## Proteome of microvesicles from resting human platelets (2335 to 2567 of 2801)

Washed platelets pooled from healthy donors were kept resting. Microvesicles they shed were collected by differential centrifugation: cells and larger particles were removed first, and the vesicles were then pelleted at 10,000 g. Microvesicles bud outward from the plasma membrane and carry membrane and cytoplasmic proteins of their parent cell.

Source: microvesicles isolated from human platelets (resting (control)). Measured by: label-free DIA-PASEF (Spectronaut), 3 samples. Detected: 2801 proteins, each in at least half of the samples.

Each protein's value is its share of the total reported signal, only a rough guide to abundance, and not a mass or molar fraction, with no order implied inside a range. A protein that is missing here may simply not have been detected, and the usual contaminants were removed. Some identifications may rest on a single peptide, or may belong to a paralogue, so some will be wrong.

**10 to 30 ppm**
ABAT (4-aminobutyrate aminotransferase, mitochondrial) [P80404]; ABHD12 (Lysophosphatidylserine lipase ABHD12) [Q8N2K0]; ABHD4 ((Lyso)-N-acylphosphatidylethanolamine lipase) [Q8TB40]; ACADS (Short-chain specific acyl-CoA dehydrogenase, mitochondrial) [P16219]; ADIPOQ (Adiponectin) [Q15848]; AGFG1 (Arf-GAP domain and FG repeat-containing protein 1) [P52594]; AGPAT3 (1-acyl-sn-glycerol-3-phosphate acyltransferase gamma) [Q9NRZ7]; AKT1 (RAC-alpha serine/threonine-protein kinase) [P31749]; ALCAM (CD166 antigen) [Q13740]; ALDH5A1 (Succinate-semialdehyde dehydrogenase, mitochondrial) [P51649]; ALG3 (Dol-P-Man:Man(5)GlcNAc(2)-PP-Dol alpha-1,3-mannosyltransferase) [Q92685]; ANKS1A (Ankyrin repeat and SAM domain-containing protein 1A) [Q92625]; APOBR (Apolipoprotein B receptor) [Q0VD83]; APOM (Apolipoprotein M) [O95445]; APOOL (MICOS complex subunit MIC27) [Q6UXV4]; ARAF (Serine/threonine-protein kinase A-Raf) [P10398]; ARFGAP2 (ADP-ribosylation factor GTPase-activating protein 2) [Q8N6H7]; ARHGAP25 (Rho GTPase-activating protein 25) [P42331]; ARMC1 (Armadillo repeat-containing protein 1) [Q9NVT9]; ASPH (Aspartyl/asparaginyl beta-hydroxylase) [Q12797]; ATG12 (Ubiquitin-like protein ATG12) [O94817]; ATL2 (Atlastin-2) [Q8NHH9]; ATP11B (Phospholipid-transporting ATPase IF) [Q9Y2G3]; ATP13A1 (Endoplasmic reticulum transmembrane helix translocase) [Q9HD20]; ATP6V1D (V-type proton ATPase subunit D) [Q9Y5K8]; ATP6V1E1 (V-type proton ATPase subunit E 1) [P36543]; ATXN2L (Ataxin-2-like protein) [Q8WWM7].
BANK1 (B-cell scaffold protein with ankyrin repeats) [Q8NDB2]; BCAT1 (Branched-chain-amino-acid aminotransferase, cytosolic) [P54687]; BCAT2 (Branched-chain-amino-acid aminotransferase, mitochondrial) [O15382]; BCKDK (Branched-chain alpha-ketoacid dehydrogenase kinase) [O14874]; BCL2L13 (Bcl-2-like protein 13) [Q9BXK5]; BDNF (Neurotrophic factor BDNF precursor form) [P23560]; BGN (Biglycan) [P21810]; BICD2 (Protein bicaudal D homolog 2) [Q8TD16]; BOLA2 (BolA-like protein 2) [Q9H3K6]; BPI (Bactericidal permeability-increasing protein) [P17213]; C2CD5 (C2 domain-containing protein 5) [Q86YS7]; CALHM5 (Calcium homeostasis modulator protein 5) [Q8N5C1]; CARHSP1 (Calcium-regulated heat-stable protein 1) [Q9Y2V2]; CD40LG (CD40 ligand) [P29965]; CD82 (CD82 antigen) [P27701]; CDC42SE2 (CDC42 small effector protein 2) [Q9NRR3]; CDK17 (Cyclin-dependent kinase 17) [Q00537]; CEMIP (Cell migration-inducing and hyaluronan-binding protein) [Q8WUJ3]; CEP170 (Centrosomal protein of 170 kDa) [Q5SW79]; CLCC1 (Chloride channel CLIC-like protein 1) [Q96S66]; CLEC3B (Tetranectin) [P05452]; CMBL (Carboxymethylenebutenolidase homolog) [Q96DG6]; CNOT2 (CCR4-NOT transcription complex subunit 2) [Q9NZN8]; CPN1 (Carboxypeptidase N catalytic chain) [P15169]; CRYL1 (Lambda-crystallin homolog) [Q9Y2S2]; CRYZL1 (Quinone oxidoreductase-like protein 1) [O95825]; CTSB (Cathepsin B) [P07858].
CTSW (Cathepsin W) [P56202]; CUL5 (Cullin-5) [Q93034]; DAP (Death-associated protein 1) [P51397]; DAZAP1 (DAZ-associated protein 1) [Q96EP5]; DCST1 (E3 ubiquitin-protein ligase DCST1) [Q5T197]; DCTN4 (Dynactin subunit 4) [Q9UJW0]; DENND4C (DENN domain-containing protein 4C) [Q5VZ89]; DGKZ (Diacylglycerol kinase zeta) [Q13574]; DHX29 (ATP-dependent RNA helicase DHX29) [Q7Z478]; DNAJC6 (Auxilin) [O75061]; DOCK2 (Dedicator of cytokinesis protein 2) [Q92608]; DPY19L1 (Protein C-mannosyl-transferase DPY19L1) [Q2PZI1]; EDF1 (Endothelial differentiation-related factor 1) [O60869]; EFEMP1 (EGF-containing fibulin-like extracellular matrix protein 1) [Q12805]; EIF2B4 (Translation initiation factor eIF2B subunit delta) [Q9UI10]; EIF3H (Eukaryotic translation initiation factor 3 subunit H) [O15372]; EIF3M (Eukaryotic translation initiation factor 3 subunit M) [Q7L2H7]; EIF4EBP1 (Eukaryotic translation initiation factor 4E-binding protein 1) [Q13541]; EIF5B (Eukaryotic translation initiation factor 5B) [O60841]; ELF3 (ETS-related transcription factor Elf-3) [P78545]; EMC1 (ER membrane protein complex subunit 1) [Q8N766]; EPHX1 (Epoxide hydrolase 1) [P07099]; ERO1B (ERO1-like protein beta) [Q86YB8]; EXOC5 (Exocyst complex component 5) [O00471]; EXOC7 (Exocyst complex component 7) [Q9UPT5]; EXOC8 (Exocyst complex component 8) [Q8IYI6]; FAM98A (Protein FAM98A) [Q8NCA5].
FHIP2A (FHF complex subunit HOOK interacting protein 2A) [Q5W0V3]; FN3KRP (Ketosamine-3-kinase) [Q9HA64]; FXN (Frataxin, mitochondrial) [Q16595]; FYCO1 (FYVE and coiled-coil domain-containing protein 1) [Q9BQS8]; GALM (Galactose mutarotase) [Q96C23]; GALNT2 (Polypeptide N-acetylgalactosaminyltransferase 2) [Q10471]; GCN1 (Stalled ribosome sensor GCN1) [Q92616]; GDPD3 (Lysophospholipase D GDPD3) [Q7L5L3]; GHDC (GH3 domain-containing protein) [Q8N2G8]; GMFB (Glia maturation factor beta) [P60983]; GMPS (GMP synthase [glutamine-hydrolyzing]) [P49915]; GNPAT (Dihydroxyacetone phosphate acyltransferase) [O15228]; GOLGA2 (Golgin subfamily A member 2) [Q08379]; GSDMA (Gasdermin-A) [Q96QA5]; GTPBP1 (GTP-binding protein 1) [O00178]; HBS1L (HBS1-like protein) [Q9Y450]; HDLBP (Vigilin) [Q00341]; HEBP2 (Heme-binding protein 2) [Q9Y5Z4]; HIRIP3 (HIRA-interacting protein 3) [Q9BW71]; HSPA13 (Heat shock 70 kDa protein 13) [P48723]; HSPBP1 (Hsp70-binding protein 1) [Q9NZL4]; IGF2BP3 (Insulin-like growth factor 2 mRNA-binding protein 3) [O00425]; IKBKG (NF-kappa-B essential modulator) [Q9Y6K9]; IREB2 (Iron-responsive element-binding protein 2) [P48200]; ITPR3 (Inositol 1,4,5-trisphosphate-gated calcium channel ITPR3) [Q14573]; ITSN1 (Intersectin-1) [Q15811]; IVL (Involucrin) [P07476].
JAK1 (Tyrosine-protein kinase JAK1) [P23458]; KIAA2013 (Uncharacterized protein KIAA2013) [Q8IYS2]; KSR1 (Kinase suppressor of Ras 1) [Q8IVT5]; KYAT3 (Kynurenine--oxoglutarate transaminase 3) [Q6YP21]; L3HYPDH (Trans-3-hydroxy-L-proline dehydratase) [Q96EM0]; LAMTOR1 (Ragulator complex protein LAMTOR1) [Q6IAA8]; LAMTOR2 (Ragulator complex protein LAMTOR2) [Q9Y2Q5]; LGALS8 (Galectin-8) [O00214]; LIPA (Lysosomal acid lipase/cholesteryl ester hydrolase) [P38571]; LRRC8A (Volume-regulated anion channel subunit LRRC8A) [Q8IWT6]; LSM1 (U6 snRNA-associated Sm-like protein LSm1) [O15116]; LSR (Lipolysis-stimulated lipoprotein receptor) [Q86X29]; MAP2K6 (Dual specificity mitogen-activated protein kinase kinase 6) [P52564]; MCFD2 (Multiple coagulation factor deficiency protein 2) [Q8NI22]; ME3 (NADP-dependent malic enzyme, mitochondrial) [Q16798]; METAP2 (Methionine aminopeptidase 2) [P50579]; MGMT (Methylated-DNA--protein-cysteine methyltransferase) [P16455]; MIX23 (Protein MIX23) [Q4VC31]; MROH1 (Maestro heat-like repeat-containing protein family member 1) [Q8NDA8]; MRPL4 (Large ribosomal subunit protein uL4m) [Q9BYD3]; MTMR9 (Myotubularin-related protein 9) [Q96QG7]; MTURN (Maturin) [Q8N3F0]; NAA25 (N-alpha-acetyltransferase 25, NatB auxiliary subunit) [Q14CX7]; NAGLU (Alpha-N-acetylglucosaminidase) [P54802]; NAT1 (Arylamine N-acetyltransferase 1) [P18440]; NDUFB9 (NADH dehydrogenase [ubiquinone] 1 beta subcomplex subunit 9) [Q9Y6M9]; NDUFS7 (NADH dehydrogenase [ubiquinone] iron-sulfur protein 7, mitochondrial) [O75251].
NFKB1 (Nuclear factor NF-kappa-B p105 subunit) [P19838]; NMD3 (60S ribosomal export protein NMD3) [Q96D46]; NOMO2 (BOS complex subunit NOMO2) [Q5JPE7]; NSDHL (Sterol-4-alpha-carboxylate 3-dehydrogenase, decarboxylating) [Q15738]; NUDCD3 (NudC domain-containing protein 3) [Q8IVD9]; NUMB (Protein numb homolog) [P49757]; OPLAH (5-oxoprolinase) [O14841]; OSBPL2 (Oxysterol-binding protein-related protein 2) [Q9H1P3]; OXR1 (Oxidation resistance protein 1) [Q8N573]; PABPC4 (Polyadenylate-binding protein 4) [Q13310]; PACC1 (Proton-activated chloride channel) [Q9H813]; PANK4 (4'-phosphopantetheine phosphatase) [Q9NVE7]; PEF1 (Peflin) [Q9UBV8]; PGM2L1 (Glucose 1,6-bisphosphate synthase) [Q6PCE3]; PGP (Glycerol-3-phosphate phosphatase) [A6NDG6]; PIK3CB (Phosphatidylinositol 4,5-bisphosphate 3-kinase catalytic subunit beta isoform) [P42338]; PIP4P1 (Type 1 phosphatidylinositol 4,5-bisphosphate 4-phosphatase) [Q86T03]; PITHD1 (PITH domain-containing protein 1) [Q9GZP4]; PLTP (Phospholipid transfer protein) [P55058]; POFUT1 (GDP-fucose protein O-fucosyltransferase 1) [Q9H488]; PPIH (Peptidyl-prolyl cis-trans isomerase H) [O43447]; PPOX (Protoporphyrinogen oxidase) [P50336]; PPP1R21 (Protein phosphatase 1 regulatory subunit 21) [Q6ZMI0]; PPP2R5C (Serine/threonine-protein phosphatase 2A 56 kDa regulatory subunit gamma isoform) [Q13362]; PRRC2A (Protein PRRC2A) [P48634]; PTPRG (Receptor-type tyrosine-protein phosphatase gamma) [P23470]; RAB3GAP1 (Rab3 GTPase-activating protein catalytic subunit) [Q15042].
RABGAP1L (Rab GTPase-activating protein 1-like) [Q5R372]; RAE1 (mRNA export factor RAE1) [P78406]; RELN (Reelin) [P78509]; RFT1 (Man(5)GlcNAc(2)-PP-dolichol translocation protein RFT1) [Q96AA3]; RHOT2 (Mitochondrial Rho GTPase 2) [Q8IXI1]; RNASEL (2-5A-dependent ribonuclease) [Q05823]; RNF11 (RING finger protein 11) [Q9Y3C5]; RPLP1 (Large ribosomal subunit protein P1) [P05386]; RPS6KA1 (Ribosomal protein S6 kinase alpha-1) [Q15418]; RTCA (RNA 3'-terminal phosphate cyclase) [O00442]; SAMD14 (Sterile alpha motif domain-containing protein 14) [Q8IZD0]; SCAMP1 (Secretory carrier-associated membrane protein 1) [O15126]; SCRN2 (Secernin-2) [Q96FV2]; SDCBP (Syntenin-1) [O00560]; SDF2L1 (Stromal cell-derived factor 2-like protein 1) [Q9HCN8]; SDR9C7 (Short-chain dehydrogenase/reductase family 9C member 7) [Q8NEX9]; SDSL (Serine dehydratase-like) [Q96GA7]; SEC16A (Protein transport protein Sec16A) [O15027]; SEC24D (Protein transport protein Sec24D) [O94855]; SHROOM4 (Protein Shroom4) [Q9ULL8]; SKIC3 (Superkiller complex protein 3) [Q6PGP7]; SMAP1 (Stromal membrane-associated protein 1) [Q8IYB5]; SMAP2 (Stromal membrane-associated protein 2) [Q8WU79]; SNTB2 (Beta-2-syntrophin) [Q13425]; SPECC1 (Cytospin-B) [Q5M775]; SPEN (Msx2-interacting protein) [Q96T58]; SPHK1 (Sphingosine kinase 1) [Q9NYA1].
SPP2 (Secreted phosphoprotein 24) [Q13103]; SPTBN2 (Spectrin beta chain, non-erythrocytic 2) [O15020]; SRPRA (Signal recognition particle receptor subunit alpha) [P08240]; SUCLG2 (Succinate--CoA ligase [GDP-forming] subunit beta, mitochondrial) [Q96I99]; SURF1 (Surfeit locus protein 1) [Q15526]; SYAP1 (Synapse-associated protein 1) [Q96A49]; SZRD1 (SUZ RNA-binding domain-containing) [Q7Z422]; TAB2 (TGF-beta-activated kinase 1 and MAP3K7-binding protein 2) [Q9NYJ8]; TBC1D5 (TBC1 domain family member 5) [Q92609]; TBC1D9B (TBC1 domain family member 9B) [Q66K14]; TBCE (Tubulin-specific chaperone E) [Q15813]; TBK1 (Serine/threonine-protein kinase TBK1) [Q9UHD2]; TIMM50 (Mitochondrial import inner membrane translocase subunit TIM50) [Q3ZCQ8]; TMCC2 (Transmembrane and coiled-coil domains protein 2) [O75069]; TMED1 (Transmembrane emp24 domain-containing protein 1) [Q13445]; TMEM150C (Transmembrane protein 150C) [B9EJG8]; TMEM245 (Transmembrane protein 245) [Q9H330]; TMEM87B (Transmembrane protein 87B) [Q96K49]; TMOD1 (Tropomodulin-1) [P28289]; TMX4 (Thioredoxin-related transmembrane protein 4) [Q9H1E5]; TNFAIP8 (Tumor necrosis factor alpha-induced protein 8) [O95379]; TOR1AIP2 (Torsin-1A-interacting protein 2) [Q8NFQ8]; TRAFD1 (TRAF-type zinc finger domain-containing protein 1) [O14545]; TRAPPC8 (Trafficking protein particle complex subunit 8) [Q9Y2L5]; TRAPPC9 (Trafficking protein particle complex subunit 9) [Q96Q05]; TRIM15 (E3 ubiquitin-protein ligase TRIM15) [Q9C019]; TRNT1 (CCA tRNA nucleotidyltransferase 1, mitochondrial) [Q96Q11].
TUBGCP3 (Gamma-tubulin complex component 3) [Q96CW5]; TXN2 (Thioredoxin, mitochondrial) [Q99757]; TXNRD2 (Thioredoxin reductase 2, mitochondrial) [Q9NNW7]; UBE2D2 (Ubiquitin-conjugating enzyme E2 D2) [P62837]; UBE4A (Ubiquitin conjugation factor E4 A) [Q14139]; UBR2 (E3 ubiquitin-protein ligase UBR2) [Q8IWV8]; ULK3 (Serine/threonine-protein kinase ULK3) [Q6PHR2]; UQCR10 (Cytochrome b-c1 complex subunit 9) [Q9UDW1]; UQCRH (Cytochrome b-c1 complex subunit 6, mitochondrial) [P07919]; USP12 (Ubiquitin carboxyl-terminal hydrolase 12) [O75317]; VBP1 (Prefoldin subunit 3) [P61758]; VCPIP1 (Deubiquitinating protein VCPIP1) [Q96JH7]; VPS4A (Vacuolar protein sorting-associated protein 4A) [Q9UN37]; WASHC2A (WASH complex subunit 2A) [Q641Q2]; WDR77 (Methylosome protein WDR77) [Q9BQA1]; WWP1 (NEDD4-like E3 ubiquitin-protein ligase WWP1) [Q9H0M0]; ZNF236 (Zinc finger protein 236) [Q9UL36].